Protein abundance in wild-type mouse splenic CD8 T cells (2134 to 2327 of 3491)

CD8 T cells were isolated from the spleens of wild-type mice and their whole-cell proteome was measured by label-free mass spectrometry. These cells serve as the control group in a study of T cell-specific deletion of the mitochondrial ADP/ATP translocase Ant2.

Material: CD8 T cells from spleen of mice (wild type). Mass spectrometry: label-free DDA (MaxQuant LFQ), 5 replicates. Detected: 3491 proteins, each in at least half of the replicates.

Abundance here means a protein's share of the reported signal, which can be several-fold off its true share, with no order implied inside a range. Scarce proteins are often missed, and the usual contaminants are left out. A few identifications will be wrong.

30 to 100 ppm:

- Acot13
- Blvrb
- Casp6
- Ccdc93
- Csnk1a1
- Cul1
- Cyld
- Elp3
- Exosc5
- Fhl3
- Gorasp2
- Hmgb3
- Hnrnph3
- Ipo7
- Kdm2a
- Lactb
- Lancl1
- Lrch1
- Lrrc8c
- Ly75
- Lypla1
- Mccc1
- Mrps5
- Naxd
- Necap2
- Nsd3
- Nubp2
- Nup188
- Nvl
- Oxsm
- Pelp1
- ppp2r5d
- Prg2
- Prmt3
- Rab11fip1
- Rab5a
- Rala/Ralb
- Rbm19
- Rhoh
- Rpl22l1
- Sar1b
- Sdf2l1
- Serpinb1a
- Sfxn2
- Stxbp2
- Supt4h1b/Supt4h1a
- Tex10
- Toe1
- Trmt5
- Wdr26
- Znf622

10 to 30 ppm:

- Abhd11
- Ado
- Agpat1
- Aldh6a1
- Ampd2
- Appl1
- Arsb
- Atg5
- Atp5mg
- Bcl2
- Bphl
- Bri3bp
- Bud23
- Card11
- Casp1
- Cfap20
- Chd1l
- Ckb
- Clip1
- Cops3
- Cops4
- Creb1
- Cryl1
- Cul2
- Dap3
- Dbr1
- Dctn4
- Ddx51
- Dhrs7
- Dtd1
- Dtx3l
- Dut
- Edf1
- Elp2
- Fto
- Galm
- Gapvd1
- Gbe1
- Gbf1
- Gfm1
- Gpkow
- Gramd4
- Gsk3b
- Gstm1
- Hat1
- Hmgcl
- Hmox2
- Imp4
- Ints6
- Isg20l2
- Isy1
- Kctd12
- Kpna1
- Kpna3
- Lamp1
- Lat
- Lcn2
- Ldah
- Map4k2
- Mdc1
- Memo1
- Mms19
- Mpo
- Mre11
- Mrpl23
- Mrps30
- Mrps9
- Msi2
- Mtnd1
- Myo18a
- Naa11
- Nat2
- Nek9
- Nelfa
- Nol8
- Nol9
- Nom1
- Nrf1
- Nt5c3a
- Nup62
- Ociad1
- Osbpl8
- Paxbp1
- Pdhx
- Pik3r4
- Pitpnc1
- Plekha2
- Pno1
- Polr2i
- Ppp1r9b
- Ptpn7
- Rab5b
- Ralgapb
- Rbm38/Rbm24
- Rdh14
- Rfc1
- Riok1
- Rnaseh2b
- Rnf113a2
- Rraga
- Rrbp1
- S100a11
- Sec22b
- Sec23a
- Sec62
- Seh1l
- Sephs2
- Serpinb6
- Slc25a1
- Slc25a22
- Slk
- Smc4
- Smc5
- Smpd4
- Snx27
- Stag1
- Taok3
- Terf2
- Them6
- Tmem33
- Trmt61a
- Tut1
- Tut4
- Ube4b
- Ubxn6
- Unc45a
- Uqcrb
- Urb1
- Urod
- Usp15
- Usp3
- Utp11
- Utp25
- Utp4
- Vapb
- Vps13c
- Wapl
- Washc4
- Washc5
- Wnk1
- Xdh
- Zbtb8os
- Zc3hc1